Title: Glyceraldehyde-3-phosphate dehydrogenase GAPC1, cytosolic (GAPC1), Arabidopsis thaliana

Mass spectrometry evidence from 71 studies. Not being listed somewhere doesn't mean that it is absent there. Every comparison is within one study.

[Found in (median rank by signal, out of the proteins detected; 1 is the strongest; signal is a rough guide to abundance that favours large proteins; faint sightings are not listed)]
cell suspension culture	#1 of 4800 (1 study)
embryo	#2 of 1900 (1 study)
mature pollen	#5 of 3700 (1 study)
seedling (Arabidopsis thaliana with Actinacidiphila cocklensis)	#11 of 2400 (1 study)
seedling (Arabidopsis thaliana with Actinacidiphila bryophytorum)	#11 of 2400 (1 study)
whole plant	#24 of 4600 (5 studies, 8 to 1700)
dry seed	#21 of 2800 (1 study)
seedling	#32 of 3800 (18 studies, middle half 10 to 280)
seed	#52 of 4600 (2 studies, 23 to 81)
leaf	#46 of 2300 (14 studies, middle half 27 to 500)
root	#100 of 4800 (7 studies, 2 to 720)
cultured cells	#180 of 3500 (3 studies, 3 to 230)
shoot	#260 of 4100 (6 studies, 20 to 750)
rosette	#690 of 3100 (4 studies, 110 to 1400)

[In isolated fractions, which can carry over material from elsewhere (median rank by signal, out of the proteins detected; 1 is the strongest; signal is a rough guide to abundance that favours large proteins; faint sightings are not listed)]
cell suspension culture, soluble fraction	#1 of 6000 (1 study)
hypocotyl, cytosol	#6 of 2900 (1 study)
leaf, ammonium sulfate fraction	#16 of 1300 (1 study)
inflorescence, nuclei-enriched extract	#64 of 3200 (1 study)
root, plasma membrane	#120 of 4800 (1 study)
seedling, culture medium	#23 of 140 (1 study)
leaf, apoplastic fluid	#80 of 1300 (1 study)
pollen, mitochondria	#66 of 880 (1 study)
leaf nuclei, nuclear extract	#160 of 1600 (1 study)
leaf, membranes	#370 of 2600 (1 study)
shoot, thylakoids	#570 of 2600 (1 study)

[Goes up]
cold (5 °C, 7 days) at low light vs 20 °C at standard light, both with dexamethasone [leaves of hydroponically grown Arabidopsis thaliana plants carrying dexamethasone-inducible HvCKX2 (DEX:CKX)]: 2.8x
G. diazotrophicus PAL5 volatiles (21 days) vs no volatiles [roots of Arabidopsis thaliana seedlings]: 1.9x (n=3)

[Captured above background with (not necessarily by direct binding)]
YFP-RH3 pull-down vs untransformed control, Pst DC3000 (HopZ1a) inoculated [anti-GFP pull-downs from leaves of adult Arabidopsis thaliana plants inoculated with Pseudomonas syringae pv. tomato DC3000 (HopZ1a)]: quantified only in RH3 HopZ1a (n=3)
FLAG-tagged wild-type HSP70-1 pull-down vs untagged control [anti-FLAG pull-downs from roots of Arabidopsis thaliana fei1fei2 seedlings]: 4.3x (n=6)
TPLATE-SWM-GFP pull-down vs Col-0 control [anti-GFP pull-downs from 4-day-old Arabidopsis thaliana seedlings]: 9.9x (n=3)
AtMC3-GFP pull-down vs wild-type (no GFP) pull-down, both well-watered [anti-GFP pull-downs from 3-week-old Arabidopsis thaliana plants]: 2.1x (n=4)

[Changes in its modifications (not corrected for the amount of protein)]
K190 ubiquitination (K-ε-GG) (P25858): dexamethasone (10 µM, 6 h, VND7 induction) vs mock, in VND7-VP16-GR line [10-day-old Arabidopsis thaliana seedlings]: 1.8x lower (n=4)
K219 ubiquitination (K-ε-GG) (P25858): dexamethasone (10 µM, 6 h, VND7 induction) vs mock, in VND7-VP16-GR line [10-day-old Arabidopsis thaliana seedlings]: 2.3x lower (n=4)
K302 ubiquitination (K-ε-GG) (P25858): dexamethasone (10 µM, 6 h, VND7 induction) vs mock, in VND7-VP16-GR line [10-day-old Arabidopsis thaliana seedlings]: 2x lower (n=4)
S207 phosphorylation (P25858): phosphate vs phosphate-starved [Arabidopsis thaliana suspension cell cultures]: 4.1x higher (n=4)